Mus musculus Nkd1 (Protein naked cuticle homolog 1)

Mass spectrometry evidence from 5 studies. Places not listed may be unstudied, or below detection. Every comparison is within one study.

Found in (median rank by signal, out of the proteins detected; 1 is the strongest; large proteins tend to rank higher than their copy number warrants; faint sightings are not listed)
- Hepa 1-6 cells: #1100 of 6100 (2 studies, 720 to 1500)
- hepatoma cells: #5600 of 8600 (1 study)

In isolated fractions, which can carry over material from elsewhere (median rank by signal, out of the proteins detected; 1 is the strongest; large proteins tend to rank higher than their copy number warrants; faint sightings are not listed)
- brain microvessels, microvascular fragments: #2200 of 9100 (1 study)

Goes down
- 6-AN/Cys@ZIF-8 (24 h) vs untreated — mouse Hepa1-6 hepatoma cells — 1.6x (n=4)

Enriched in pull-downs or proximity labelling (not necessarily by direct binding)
- anti-DDX41 pull-down from wild-type vs IgG control pull-down — anti-DDX41 or IgG immunoprecipitates from mouse retina — quantified only in WT DDX41 IP (n=4)